== Herc2, E3 ubiquitin-protein ligase HERC2 in Rattus norvegicus ==

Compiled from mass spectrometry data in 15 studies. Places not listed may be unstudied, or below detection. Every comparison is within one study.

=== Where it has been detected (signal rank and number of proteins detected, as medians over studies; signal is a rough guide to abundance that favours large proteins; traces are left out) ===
  frontal cortex	#2200 of 6700 (1 study)
  INS-1E cells	#3200 of 10000 (1 study)
  primitive heart tube	#3100 of 7100 (1 study)
  heart	#3100 of 6700 (1 study)
  neurointermediate lobe of pituitary	#3500 of 7400 (2 studies, 2900 to 4100)
  heart primordium	#3500 of 7200 (1 study)
  left ventricle	#3000 of 5400 (1 study)
  nucleus accumbens	#2800 of 4600 (1 study)
  glomerulus	#3300 of 6200 (1 study)
  R28 cells	#2800 of 4200 (1 study)
  right atrium	#3300 of 5700 (1 study)
  hippocampus	#3800 of 7300 (2 studies, 3700 to 3900)
  right ventricle	#3300 of 5300 (1 study)
  INS-1 cells	#3400 of 5000 (1 study)
  left atrium	#3800 of 5600 (1 study)

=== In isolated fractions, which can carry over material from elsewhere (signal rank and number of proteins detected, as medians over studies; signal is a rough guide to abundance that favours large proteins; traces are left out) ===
  INS-1E cells, nucleus	#1300 of 9300 (1 study)
  L6 myoblasts, membranes	#1600 of 6200 (1 study)
  INS-1E cells, membranes	#2300 of 9300 (1 study)

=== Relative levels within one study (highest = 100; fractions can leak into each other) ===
  fractions of INS-1E cells: nucleus 100, membranes 32, whole 22, cytoplasm 15

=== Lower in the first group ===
  thapsigargin 200 nM (16 h) vs untreated [rat INS-1E insulinoma cells]: 1.6× (n=2)
  thapsigargin 200 nM (24 h) vs untreated [rat INS-1E insulinoma cells]: 1.7× (n=2)
  7-day myotubes vs undifferentiated myoblasts [membrane-enriched fraction of rat L6 myoblast cell line differentiated into myotubes]: 1.3× (n=3)

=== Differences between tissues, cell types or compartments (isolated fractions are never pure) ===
  cytoplasm vs total lysate [Rattus norvegicus INS-1E cells]: 1.8× lower (n=3)
  nucleus vs total lysate [Rattus norvegicus INS-1E cells]: 4.3× higher (n=3)
  tubules vs glomeruli, after ex vivo perifusion [Rattus norvegicus]: 17× lower (n=3)